# ER membrane protein complex subunit 2 (EMC2) in Sus scrofa [A0A5G2QRH8]

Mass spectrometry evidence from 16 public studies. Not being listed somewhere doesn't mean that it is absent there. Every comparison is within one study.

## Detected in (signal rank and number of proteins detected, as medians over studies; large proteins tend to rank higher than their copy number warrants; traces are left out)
* anterior pituitary cells | rank 800 of 6400 (1 study)
* proximal colon | rank 800 of 3500 (1 study)
* distal colon | rank 890 of 3200 (1 study)
* pituitary gland | rank 1700 of 6400 (1 study)
* pancreatic ductal organoids | rank 1900 of 8300 (1 study)
* ileum | rank 1400 of 3300 (1 study)
* jejunum | rank 1500 of 3500 (1 study)
* granulosa cells | rank 1500 of 3100 (1 study)
* IPEC-J2 cells | rank 1200 of 2000 (1 study)
* IPEC-J2 cells (Sus scrofa with Salmonella enterica) | rank 1200 of 2100 (1 study)
* liver | rank 2100 of 5600 (1 study)
* stomach fundus | rank 1500 of 2400 (1 study)
* cecum | rank 1900 of 3500 (1 study)
* pancreas | rank 2500 of 6500 (2 studies, 2500 to 2600)
* skeletal muscle | rank 1900 of 3000 (1 study)
* lung | rank 2500 of 4600 (1 study)
* longissimus dorsi muscle | rank 2600 of 5100 (1 study)
* right atrium | rank 2900 of 5200 (1 study)
* left atrium | rank 2900 of 5200 (1 study)
* lung | rank 3400 of 6100 (1 study)
* endometrium | rank 3100 of 5100 (1 study)
* left ventricle | rank 3200 of 5000 (1 study)
* cerebral cortex | rank 3100 of 4600 (1 study)
* right ventricle | rank 3300 of 5000 (1 study)
* caudate nucleus | rank 3400 of 5100 (1 study)

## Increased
* 6 months vs 0 months old, large-body Lijiang pigs — longissimus dorsi muscle of large-body Lijiang pigs — 2x (n=3)